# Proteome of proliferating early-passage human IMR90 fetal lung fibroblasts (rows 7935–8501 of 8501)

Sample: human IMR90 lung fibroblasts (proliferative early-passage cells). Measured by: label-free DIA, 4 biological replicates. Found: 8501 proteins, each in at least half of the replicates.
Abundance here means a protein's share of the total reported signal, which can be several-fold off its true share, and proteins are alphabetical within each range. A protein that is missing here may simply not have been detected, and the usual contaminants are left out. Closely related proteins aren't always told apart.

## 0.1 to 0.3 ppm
gene name	description
AHI1	Jouberin
AOX1	Aldehyde oxidase
ASB8	Ankyrin repeat and SOCS box protein 8
ATF1	Cyclic AMP-dependent transcription factor ATF-1
ATG4A	Cysteine protease ATG4A
ATXN1	Ataxin-1
AXIN1	Axin-1
BACE2	Beta-secretase 2
BAG4	BAG family molecular chaperone regulator 4
BAZ2B	Bromodomain adjacent to zinc finger domain protein 2B
BOLA1	BolA-like protein 1
BRPF3	Bromodomain and PHD finger-containing protein 3
C12orf57	Protein C10
CA13	Carbonic anhydrase 13
CC2D2A	Coiled-coil and C2 domain-containing protein 2A
CCNE1	G1/S-specific cyclin-E1
CCSER2	Serine-rich coiled-coil domain-containing protein 2
CENATAC	Centrosomal AT-AC splicing factor
CHD6	Chromodomain-helicase-DNA-binding protein 6
CNTN3	Contactin-3
DGCR6L	Protein DGCR6L
E2F7	Transcription factor E2F7
ELF2	ETS-related transcription factor Elf-2
ETS2	Protein C-ets-2
FAM219A	Protein FAM219A
FKTN	Ribitol-5-phosphate transferase FKTN
FLYWCH1	FLYWCH-type zinc finger-containing protein 1
FRS2	Fibroblast growth factor receptor substrate 2
FUT4	Alpha-(1,3)-fucosyltransferase 4
GEMIN2	Gem-associated protein 2
GNB5	Guanine nucleotide-binding protein subunit beta-5
HIPK2	Homeodomain-interacting protein kinase 2
HMGN5	High mobility group nucleosome-binding domain-containing protein 5
IFFO2	Intermediate filament family orphan 2
IFIH1	Interferon-induced helicase C domain-containing protein 1
ING4	Inhibitor of growth protein 4
INO80C	INO80 complex subunit C
KCTD17	BTB/POZ domain-containing protein KCTD17
KIF21A	Kinesin-like protein KIF21A
KLHDC8B	Kelch domain-containing protein 8B
LMTK2	Serine/threonine-protein kinase LMTK2
LRRC32	Transforming growth factor beta activator LRRC32
LYSMD1	LysM and putative peptidoglycan-binding domain-containing protein 1
MCTP2	Multiple C2 and transmembrane domain-containing protein 2
MED11	Mediator of RNA polymerase II transcription subunit 11
MFHAS1	Malignant fibrous histiocytoma-amplified sequence 1
MFSD6	Major facilitator superfamily domain-containing protein 6
MFSD9	Major facilitator superfamily domain-containing protein 9
MSL3	MSL complex subunit 3
MTG2	Mitochondrial ribosome-associated GTPase 2
NAALADL2	Inactive N-acetylated-alpha-linked acidic dipeptidase-like protein 2
NFKBIA	NF-kappa-B inhibitor alpha
NR3C2	Mineralocorticoid receptor
PCBD2	Pterin-4-alpha-carbinolamine dehydratase 2
PCTP	Phosphatidylcholine transfer protein
PDLIM3	PDZ and LIM domain protein 3
PEX26	Peroxisome assembly protein 26
PICK1	PRKCA-binding protein
PITPNM2	Membrane-associated phosphatidylinositol transfer protein 2
PLEKHJ1	Pleckstrin homology domain-containing family J member 1
POLE2	DNA polymerase epsilon subunit 2
PPIP5K1	Inositol hexakisphosphate and diphosphoinositol-pentakisphosphate kinase 1
PTTG1	Securin
RBL2	Retinoblastoma-like protein 2
RBM23	Probable RNA-binding protein 23
RELB	Transcription factor RelB
RFNG	Beta-1,3-N-acetylglucosaminyltransferase radical fringe
RNF139	E3 ubiquitin-protein ligase RNF139
S100PBP	S100P-binding protein
SENP5	Sentrin-specific protease 5
SHROOM2	Protein Shroom2
SLC10A3	P3 protein
SMAD9	Mothers against decapentaplegic homolog 9
SNAPC4	snRNA-activating protein complex subunit 4
SNRNP35	U11/U12 small nuclear ribonucleoprotein 35 kDa protein
SPAG1	Sperm-associated antigen 1
SPIN4	Spindlin-4
ST6GALNAC3	Alpha-N-acetylgalactosaminide alpha-2,6-sialyltransferase 3
STK35	Serine/threonine-protein kinase 35
TAB3	TGF-beta-activated kinase 1 and MAP3K7-binding protein 3
TBC1D14	TBC1 domain family member 14
TDG	G/T mismatch-specific thymine DNA glycosylase
TLCD4	TLC domain-containing protein 4
TMEM35B	Transmembrane protein 35B
TNFRSF1B	Tumor necrosis factor receptor superfamily member 1B
TRDMT1	tRNA (cytosine(38)-C(5))-methyltransferase
TRMT2B	tRNA (uracil-5-)-methyltransferase homolog B
UQCC4	Ubiquinol-cytochrome c reductase complex assembly factor 4
USF1	Upstream stimulatory factor 1
USP20	Ubiquitin carboxyl-terminal hydrolase 20
USP37	Ubiquitin carboxyl-terminal hydrolase 37
VCPKMT	Protein N-lysine methyltransferase METTL21D
XKR8	XK-related protein 8
ZNF521	Zinc finger protein 521
ZNF691	Zinc finger protein 691

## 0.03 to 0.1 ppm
gene	protein
ABHD17A	Alpha/beta hydrolase domain-containing protein 17A
ACSS1	Acetyl-coenzyme A synthetase 2-like, mitochondrial
ADIPOR1	Adiponectin receptor protein 1
ALG14	UDP-N-acetylglucosamine transferase subunit ALG14
ALKBH1	Nucleic acid dioxygenase ALKBH1
AMACR	Alpha-methylacyl-CoA racemase
APBA3	Amyloid-beta A4 precursor protein-binding family A member 3
ARHGAP39	Rho GTPase-activating protein 39
ARRB2	Beta-arrestin-2
AUTS2	Autism susceptibility gene 2 protein
BCOR	BCL-6 corepressor
BFAR	Bifunctional apoptosis regulator
BMAL1	Basic helix-loop-helix ARNT-like protein 1
BORCS8	BLOC-1-related complex subunit 8
BRCA2	Breast cancer type 2 susceptibility protein
BRWD1	Bromodomain and WD repeat-containing protein 1
BTRC	F-box/WD repeat-containing protein 1A
C1orf159	Uncharacterized protein C1orf159
C1R	Complement C1r subcomponent
C1S	Complement C1s subcomponent
CARD8	Caspase recruitment domain-containing protein 8
CCDC14	Coiled-coil domain-containing protein 14
CCDC174	Coiled-coil domain-containing protein 174
CCNQ	Cyclin-Q
CD164	Sialomucin core protein 24
CENPN	Centromere protein N
CENPP	Centromere protein P
CENPS	Centromere protein S
CEP104	Centrosomal protein of 104 kDa
CEP20	Centrosomal protein 20
CEP63	Centrosomal protein of 63 kDa
CEP83	Centrosomal protein of 83 kDa
CFAP410	Cilia- and flagella-associated protein 410
CHST7	Carbohydrate sulfotransferase 7
CINP	Cyclin-dependent kinase 2-interacting protein
CLIP3	CAP-Gly domain-containing linker protein 3
COL14A1	Collagen alpha-1(XIV) chain
COMMD3-BMI1	Polycomb complex protein BMI-1
CPM	Carboxypeptidase M
CTF1	Cardiotrophin-1
DGKI	Diacylglycerol kinase iota
DIPK1A	Divergent protein kinase domain 1A
DLG4	Disks large homolog 4
DNA2	DNA replication ATP-dependent helicase/nuclease DNA2
DNAJC14	DnaJ homolog subfamily C member 14
DXO	Decapping and exoribonuclease protein
DZIP3	E3 ubiquitin-protein ligase DZIP3
EAF1	ELL-associated factor 1
EFEMP1	EGF-containing fibulin-like extracellular matrix protein 1
ELK1	ETS domain-containing protein Elk-1
ELOVL6	Very long chain fatty acid elongase 6
EPC2	Enhancer of polycomb homolog 2
EPPK1	Epiplakin
ERCC6	DNA excision repair protein ERCC-6
ESPNL	Espin-like protein
EXO1	Exonuclease 1
FAM117B	Protein FAM117B
FAM219B	Protein FAM219B
FBXL17	F-box/LRR-repeat protein 17
FBXO10	F-box only protein 10
FBXO31	F-box only protein 31
FBXO46	F-box only protein 46
FGFRL1	Fibroblast growth factor receptor-like 1
FMN1	Formin-1
GAB1	GRB2-associated-binding protein 1
GBA2	Non-lysosomal glucosylceramidase
GK5	Glycerol kinase 5
GPATCH2L	G patch domain-containing protein 2-like
GPBP1L1	Vasculin-like protein 1
GUCD1	Protein GUCD1
HDAC10	Polyamine deacetylase HDAC10
HMBOX1	Homeobox-containing protein 1
HNMT	Histamine N-methyltransferase
HOMEZ	Homeobox and leucine zipper protein Homez
HOXB4	Homeobox protein Hox-B4
HROB	Homologous recombination OB-fold protein
ICE1	Little elongation complex subunit 1
IFT20	Intraflagellar transport protein 20 homolog
ING3	Inhibitor of growth protein 3
IQCB1	IQ calmodulin-binding motif-containing protein 1
IQCJ-SCHIP1/SCHIP1	IQCJ-SCHIP1 readthrough transcript protein
IQSEC2	IQ motif and SEC7 domain-containing protein 2
JADE2	E3 ubiquitin-protein ligase Jade-2
JDP2	Jun dimerization protein 2
JMY	Junction-mediating and -regulatory protein
JRKL	Jerky protein homolog-like
KAT5	Histone acetyltransferase KAT5
KAZN	Kazrin
KBTBD7	Kelch repeat and BTB domain-containing protein 7
KCTD15	BTB/POZ domain-containing protein KCTD15
KDM4C	Lysine-specific demethylase 4C
KIAA0586	Protein TALPID3
KIAA0753	Protein moonraker
KIF18A	Kinesin-like protein KIF18A
KLF10	Krueppel-like factor 10
KLF13	Krueppel-like factor 13
KLHL2	Kelch-like protein 2
KLHL8	Kelch-like protein 8
KMT5A	N-lysine methyltransferase KMT5A
LAMA5	Laminin subunit alpha-5
LARGE1	Xylosyl- and glucuronyltransferase LARGE1
LCORL	Ligand-dependent nuclear receptor corepressor-like protein
LEPROT	Leptin receptor gene-related protein
LRIF1	Ligand-dependent nuclear receptor-interacting factor 1
LRRC28	Leucine-rich repeat-containing protein 28
LTO1	Protein LTO1 homolog
LYST	Lysosomal-trafficking regulator
MAP2	Microtubule-associated protein 2
MAP2K5	Dual specificity mitogen-activated protein kinase kinase 5
MAP3K1	Mitogen-activated protein kinase kinase kinase 1
MAPK12	Mitogen-activated protein kinase 12
MAPK8IP3	C-Jun-amino-terminal kinase-interacting protein 3
MAST3	Microtubule-associated serine/threonine-protein kinase 3
MATN2	Matrilin-2
MBIP	MAP3K12-binding inhibitory protein 1
MCM10	Protein MCM10 homolog
MEX3A	RNA-binding protein MEX3A
MEX3C	RNA-binding E3 ubiquitin-protein ligase MEX3C
MIER3	Mesoderm induction early response protein 3
MIGA2	Mitoguardin 2
MKRN1	E3 ubiquitin-protein ligase makorin-1
MLLT6	Protein AF-17
MLXIP	MLX-interacting protein
MOSPD3	Motile sperm domain-containing protein 3
MSL2	E3 ubiquitin-protein ligase MSL2
MTFR2	Mitochondrial fission regulator 2
MYSM1	Deubiquitinase MYSM1
NAB1	NGFI-A-binding protein 1
NARF	Nuclear prelamin A recognition factor
NAT9	Alpha/beta-tubulin-N-acetyltransferase 9
NCOA1	Nuclear receptor coactivator 1
NDRG4	Protein NDRG4
NEIL2	Endonuclease 8-like 2
NFATC3	Nuclear factor of activated T-cells, cytoplasmic 3
NFIA	Nuclear factor 1 A-type
NKAPD1	Uncharacterized protein NKAPD1
NLGN2	Neuroligin-2
NMRK1	Nicotinamide riboside kinase 1
NPAT	Protein NPAT
NUDT8	Mitochondrial coenzyme A diphosphatase NUDT8
OIP5	Protein Mis18-beta
OXNAD1	Oxidoreductase NAD-binding domain-containing protein 1
PABIR2	PABIR family member 2
PALB2	Partner and localizer of BRCA2
PAOX	Peroxisomal N(1)-acetyl-spermine/spermidine oxidase
PAQR3	Progestin and adipoQ receptor family member 3
PARP16	Protein mono-ADP-ribosyltransferase PARP16
PCBP3	Poly(rC)-binding protein 3
PET117	Protein PET117 homolog, mitochondrial
PEX7	Peroxisomal targeting signal 2 receptor
PGAP1	GPI inositol-deacylase
PGGHG	Protein-glucosylgalactosylhydroxylysine glucosidase
PHYKPL	5-phosphohydroxy-L-lysine phospho-lyase
PIGM	GPI alpha-1,4-mannosyltransferase I, catalytic subunit
PJA1	E3 ubiquitin-protein ligase Praja-1
PKN3	Serine/threonine-protein kinase N3
PLEKHG4B	Pleckstrin homology domain-containing family G member 4B
POLL	DNA polymerase lambda
PPP1R35	Protein phosphatase 1 regulatory subunit 35
PRMT6	Protein arginine N-methyltransferase 6
PROSER2	Proline and serine-rich protein 2
PROSER3	Proline and serine rich 3
R3HDM2	R3H domain-containing protein 2
RAB27B	Ras-related protein Rab-27B
RAD51B	DNA repair protein RAD51 homolog 2
RAD54L	DNA repair and recombination protein RAD54-like
RAP1GAP2	RAP1 GTPase activating protein 2
RASSF3	Ras association domain-containing protein 3
RCAN3	Calcipressin-3
RECQL4	ATP-dependent DNA helicase Q4
REEP6	Receptor expression-enhancing protein 6
RGS12	Regulator of G-protein signaling 12
RNF146	E3 ubiquitin-protein ligase RNF146
RPUSD1	RNA pseudouridylate synthase domain-containing protein 1
RSAD1	Radical S-adenosyl methionine domain-containing protein 1, mitochondrial
RUBCN	Run domain Beclin-1-interacting and cysteine-rich domain-containing protein
RUSC2	AP-4 complex accessory subunit RUSC2
SALL2	Sal-like protein 2
SAPCD2	Suppressor APC domain-containing protein 2
SARAF	Store-operated calcium entry-associated regulatory factor
SCNM1	Sodium channel modifier 1
SDC3	Syndecan-3
SECISBP2	Selenocysteine insertion sequence-binding protein 2
SESN1	Sestrin-1
SFXN2	Sideroflexin-2
SGIP1	SH3-containing GRB2-like protein 3-interacting protein 1
SHPRH	E3 ubiquitin-protein ligase SHPRH
SIKE1	Suppressor of IKBKE 1
SKIL	Ski-like protein
SLC19A2	Thiamine transporter 1
SLC25A21	Mitochondrial 2-oxodicarboxylate carrier
SLC2A12	Solute carrier family 2, facilitated glucose transporter member 12
SLC35E4	Solute carrier family 35 member E4
SLC38A6	Solute carrier family 38 member 6
SLC4A8	Electroneutral sodium bicarbonate exchanger 1
SLC6A9	Sodium- and chloride-dependent glycine transporter 1
SLF2	SMC5-SMC6 complex localization factor protein 2
SMAD1	Mothers against decapentaplegic homolog 1
SMIM26	Small integral membrane protein 26
SMIM29	Small integral membrane protein 29
SMURF1	E3 ubiquitin-protein ligase SMURF1
SNAPC1	snRNA-activating protein complex subunit 1
SNTA1	Alpha-1-syntrophin
SOCS5	Suppressor of cytokine signaling 5
SORL1	Sortilin-related receptor
SPICE1	Spindle and centriole-associated protein 1
SRPX	Sushi repeat-containing protein SRPX
SS18L1	Calcium-responsive transactivator
SSH2	Protein phosphatase Slingshot homolog 2
SSPN	Sarcospan
STARD4	StAR-related lipid transfer protein 4
STK32C	Serine/threonine-protein kinase 32C
STK33	Serine/threonine-protein kinase 33
STMN3	Stathmin-3
STON1	Stonin-1
SUPT3H	Transcription initiation protein SPT3 homolog
SUSD6	Sushi domain-containing protein 6
TAF1B	TATA box-binding protein-associated factor RNA polymerase I subunit B
TAMALIN	Protein TAMALIN
TCF19	TCF19
TEDC1	Tubulin epsilon and delta complex protein 1
TERF1	Telomeric repeat-binding factor 1
THAP4	Peroxynitrite isomerase THAP4
TM7SF2	Delta(14)-sterol reductase TM7SF2
TMEM106A	Transmembrane protein 106A
TMEM183A	Transmembrane protein 183A
TMEM231	Transmembrane protein 231
TRAK2	Trafficking kinesin-binding protein 2
TRIM8	E3 ubiquitin-protein ligase TRIM8
TRMT44	Probable tRNA (uracil-O(2)-)-methyltransferase
TTC31	Tetratricopeptide repeat protein 31
TUB	Tubby protein homolog
TULP4	Tubby-related protein 4
TYRO3	Tyrosine-protein kinase receptor TYRO3
UBE2E1	Ubiquitin-conjugating enzyme E2 E1
UMAD1	UBAP1-MVB12-associated (UMA)-domain containing protein 1
USP31	Ubiquitin carboxyl-terminal hydrolase 31
USP35	Ubiquitin carboxyl-terminal hydrolase 35
USP6NL	USP6 N-terminal-like protein
UVSSA	UV-stimulated scaffold protein A
VWA5A	von Willebrand factor A domain-containing protein 5A
WDR83	WD repeat domain-containing protein 83
WHR1	Winged helix repair factor 1
ZBTB7A	Zinc finger and BTB domain-containing protein 7A
ZFP64	Zinc finger protein 64
ZFPM1	Zinc finger protein ZFPM1
ZHX1	Zinc fingers and homeoboxes protein 1
ZHX2	Zinc fingers and homeoboxes protein 2
ZNF184	Zinc finger protein 184
ZNF276	Zinc finger protein 276
ZNF358	Zinc finger protein 358
ZNF362	Zinc finger protein 362
ZNF407	Zinc finger protein 407
ZNF511	Zinc finger protein 511
ZNF580	Zinc finger protein 580
ZNF639	Zinc finger protein 639
ZNF646	Zinc finger protein 646
ZNF655	Zinc finger protein 655
ZNF761	Zinc finger protein 761
ZNF771	Zinc finger protein 771
ZNF8	Zinc finger protein 8
ZNHIT1	Zinc finger HIT domain-containing protein 1
ZSCAN18	Zinc finger and SCAN domain-containing protein 18

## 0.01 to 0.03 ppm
gene name	protein name
AASDH	Beta-alanine-activating enzyme
AHRR	Aryl hydrocarbon receptor repressor
AKIP1	A-kinase-interacting protein 1
ALPK2	Alpha-protein kinase 2
AMOT	Angiomotin
ANKRD12	Ankyrin repeat domain-containing protein 12
ANTKMT	Adenine nucleotide translocase lysine N-methyltransferase
ARL13B	ADP-ribosylation factor-like protein 13B
ARMCX5	Armadillo repeat-containing X-linked protein 5
ATP13A2	Polyamine-transporting ATPase 13A2
ATXN7L3	Ataxin-7-like protein 3
B3GALNT2	UDP-GalNAc:beta-1,3-N-acetylgalactosaminyltransferase 2
BBS1	BBSome complex member BBS1
BDH1	D-beta-hydroxybutyrate dehydrogenase, mitochondrial
BDNF	Neurotrophic factor BDNF precursor form
BICRAL	BRD4-interacting chromatin-remodeling complex-associated protein-like
BRF2	Transcription factor IIIB 50 kDa subunit
C11orf24	Uncharacterized protein C11orf24
C1RL	Complement C1r subcomponent-like protein
CAMK1D	Calcium/calmodulin-dependent protein kinase type 1D
CAPRIN2	Caprin-2
CARMIL2	Capping protein, Arp2/3 and myosin-I linker protein 2
CCDC15	Coiled-coil domain-containing protein 15
CCHCR1	Coiled-coil alpha-helical rod protein 1
CDKL5	Cyclin-dependent kinase-like 5
CDKN1B	Cyclin-dependent kinase inhibitor 1B
CDT1	DNA replication factor Cdt1
CEBPD	CCAAT/enhancer-binding protein delta
CEP112	Centrosomal protein of 112 kDa
CEP164	Centrosomal protein of 164 kDa
CEP57	Centrosomal protein of 57 kDa
CGRRF1	Cell growth regulator with RING finger domain protein 1
CRACD	Capping protein-inhibiting regulator of actin dynamics
CRPPA	D-ribitol-5-phosphate cytidylyltransferase
DCAF12	DDB1- and CUL4-associated factor 12
DCAF4	DDB1- and CUL4-associated factor 4
DGKD	Diacylglycerol kinase delta
DISC1	Disrupted in schizophrenia 1 protein
DTWD1	tRNA-uridine aminocarboxypropyltransferase 1
E7EVH7	Kinesin light chain
EEIG1	Early estrogen-induced gene 1 protein
EEIG2	EEIG family member 2
EFNA5	Ephrin-A5
ERICH1	Glutamate-rich protein 1
EVC2	Limbin
FAM241A	Uncharacterized protein FAM241A
FBXL7	F-box/LRR-repeat protein 7
FBXW4	F-box/WD repeat-containing protein 4
FOXC1	Forkhead box protein C1
GANC	Neutral alpha-glucosidase C
GPR39	G-protein coupled receptor 39
GRAMD4	GRAM domain-containing protein 4
GRK5	G protein-coupled receptor kinase 5
HDAC9	Histone deacetylase 9
HDDC3	Guanosine-3',5'-bis(diphosphate) 3'-pyrophosphohydrolase MESH1
IER2	Immediate early response gene 2 protein
IFT22	Intraflagellar transport protein 22 homolog
IGFBP3	Insulin-like growth factor-binding protein 3
INO80B	INO80 complex subunit B
INO80D	INO80 complex subunit D
IRAK3	Interleukin-1 receptor-associated kinase 3
KAT2B	Histone acetyltransferase KAT2B
KCNAB2	Potassium voltage-gated channel subfamily A regulatory beta subunit 2
KDM3A	Lysine-specific demethylase 3A
KDM4D	Lysine-specific demethylase 4D
KIAA0232	Uncharacterized protein KIAA0232
KLF4	Krueppel-like factor 4
KMT5B	Histone-lysine N-methyltransferase KMT5B
LRRC45	Leucine-rich repeat-containing protein 45
MAML1	Mastermind-like protein 1
MEGF9	Multiple epidermal growth factor-like domains protein 9
MID1IP1	Mid1-interacting protein 1
MIIP	Migration and invasion-inhibitory protein
MMP24OS	Protein MMP24OS
MOCOS	Molybdenum cofactor sulfurase
MOCS1	Molybdenum cofactor biosynthesis protein 1
MREG	Melanoregulin
MRNIP	MRN complex-interacting protein
MRS2	Magnesium transporter MRS2 homolog, mitochondrial
MTRF1	Peptide chain release factor 1, mitochondrial
NHS	Actin remodeling regulator NHS
NLK	Serine/threonine-protein kinase NLK
NRIP3	Nuclear receptor-interacting protein 3
NUAK2	NUAK family SNF1-like kinase 2
NYNRIN	Protein NYNRIN
OCLN	Occludin
OSBPL7	Oxysterol-binding protein-related protein 7
OSCP1	Protein OSCP1
OTUD3	OTU domain-containing protein 3
PCDH9	Protocadherin-9
PCNX1	Pecanex-like protein 1
PCSK7	Proprotein convertase subtilisin/kexin type 7
PHLPP1	PH domain leucine-rich repeat-containing protein phosphatase 1
PHYHD1	Phytanoyl-CoA dioxygenase domain-containing protein 1
PLXNA2	Plexin-A2
PPM1D	Protein phosphatase 1D
PPP1R12B	Protein phosphatase 1 regulatory subunit 12B
PPRC1	Peroxisome proliferator-activated receptor gamma coactivator-related protein 1
PTGER4	Prostaglandin E2 receptor EP4 subtype
RAB40C	Ras-related protein Rab-40C
RAD51D	DNA repair protein RAD51 homolog 4
RALGAPA2	Ral GTPase-activating protein subunit alpha-2
RARA	Retinoic acid receptor alpha
RFXAP	Regulatory factor X-associated protein
RNFT2	E3 ubiquitin-protein ligase RNFT2
SATB2	DNA-binding protein SATB2
SECTM1	Secreted and transmembrane protein 1
SETD5	Histone-lysine N-methyltransferase SETD5
SH2B3	SH2B adapter protein 3
SLC26A6	Solute carrier family 26 member 6
SLX4IP	Protein SLX4IP
SNCA	Alpha-synuclein
SOX11	Transcription factor SOX-11
SRSF8	Serine/arginine-rich splicing factor 8
SULF1	Extracellular sulfatase Sulf-1
TAF1A	TATA box-binding protein-associated factor RNA polymerase I subunit A
TFAP4	Transcription factor AP-4
TIGD2	Tigger transposable element-derived protein 2
TMEM135	Transmembrane protein 135
TMEM267	Transmembrane protein 267
TMEM67	Meckelin
TOB2	Protein Tob2
TOX	Thymocyte selection-associated high mobility group box protein TOX
TTC33	Tetratricopeptide repeat protein 33
TTLL5	Tubulin polyglutamylase TTLL5
UBXN2A	UBX domain-containing protein 2A
UNKL	Unk like zinc finger
VANGL2	Vang-like protein 2
VPS9D1	VPS9 domain-containing protein 1
WHAMM	WASP homolog-associated protein with actin, membranes and microtubules
WWP1	NEDD4-like E3 ubiquitin-protein ligase WWP1
XPA	DNA repair protein complementing XP-A cells
ZBTB3	Zinc finger and BTB domain-containing protein 3
ZBTB41	Zinc finger and BTB domain-containing protein 41
ZFPM2	Zinc finger protein ZFPM2
ZMAT3	Zinc finger matrin-type protein 3
ZNF16	Zinc finger protein 16
ZNF302	Zinc finger protein 302
ZNF385A	Zinc finger protein 385A
ZNF724	Zinc finger protein 724

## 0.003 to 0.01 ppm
symbol	protein
ABAT	4-aminobutyrate aminotransferase, mitochondrial
ACE	Angiotensin-converting enzyme
ARHGAP19	Rho GTPase-activating protein 19
ATP7B	Copper-transporting ATPase 2
BCL7A	B-cell CLL/lymphoma 7 protein family member A
BCORL1	BCL-6 corepressor-like protein 1
BDP1	Transcription factor TFIIIB component B'' homolog
CLIC3	Chloride intracellular channel protein 3
CRAMP1	Protein cramped-like
CTSH	Cathepsin H
ETAA1	Ewing's tumor-associated antigen 1
EVC	EvC complex member EVC
FAM13A	Protein FAM13A
FAM180A	Protein FAM180A
FANCE	Fanconi anemia group E protein
FBLN2	Fibulin-2
FGD6	FYVE, RhoGEF and PH domain-containing protein 6
FLVCR2	Choline/ethanolamine transporter FLVCR2
GAB2	GRB2-associated-binding protein 2
GAL3ST4	Galactose-3-O-sulfotransferase 4
GGACT	Gamma-glutamylaminecyclotransferase
GPRC5B	G-protein coupled receptor family C group 5 member B
KAT6B	Histone acetyltransferase KAT6B
KIZ	Centrosomal protein kizuna
KMT2E	Inactive histone-lysine N-methyltransferase 2E
LRIG3	Leucine-rich repeats and immunoglobulin-like domains protein 3
MAP9	Microtubule-associated protein 9
MCM8	DNA helicase MCM8
PARP3	Protein mono-ADP-ribosyltransferase PARP3
PDP2	[Pyruvate dehydrogenase [acetyl-transferring]]-phosphatase 2, mitochondrial
PHLDB3	Pleckstrin homology-like domain family B member 3
POLQ	DNA polymerase theta
PPFIBP2	Liprin-beta-2
PREX1	Phosphatidylinositol 3,4,5-trisphosphate-dependent Rac exchanger 1 protein
PUS10	tRNA pseudouridine synthase Pus10
PYGO1	Pygopus homolog 1
RADX	RPA-related protein RADX
RAVER2	Ribonucleoprotein PTB-binding 2
REV3L	DNA polymerase zeta catalytic subunit
RWDD3	RWD domain-containing protein 3
SFMBT1	Scm-like with four MBT domains protein 1
SLC16A4	Monocarboxylate transporter 5
SNPH	Syntaphilin
SOX5	Transcription factor SOX-5
SREBF1	Sterol regulatory element-binding protein 1
TATDN2	3'-5' RNA nuclease TATDN2
TGFBR3	Transforming growth factor beta receptor type 3
THEMIS2	Protein THEMIS2
TNFRSF10C	Tumor necrosis factor receptor superfamily member 10C
TRIM34	E3 ubiquitin-protein ligase TRIM34
UBN2	Ubinuclein-2
VCF1	Protein VCF1
VWA1	von Willebrand factor A domain-containing protein 1
WWC1	Protein KIBRA
YY1AP1	YY1-associated protein 1
ZBED6	Zinc finger BED domain-containing protein 6
ZCCHC2	Zinc finger CCHC domain-containing protein 2
ZNF274	Neurotrophin receptor-interacting factor homolog
ZNF275	Zinc finger protein 275
ZNF503	Zinc finger protein 503
ZNF518B	Zinc finger protein 518B
ZSCAN21	Zinc finger and SCAN domain-containing protein 21

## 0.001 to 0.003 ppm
gene	description
BBS4	BBSome complex member BBS4
CADM4	Cell adhesion molecule 4
CSPP1	Centrosome and spindle pole-associated protein 1
H2AC4/H2AC25	Histone H2A type 1-B/E
NPRL2	GATOR1 complex protein NPRL2
RTEL1	Regulator of telomere elongation helicase 1
XIRP1	Xin actin-binding repeat-containing protein 1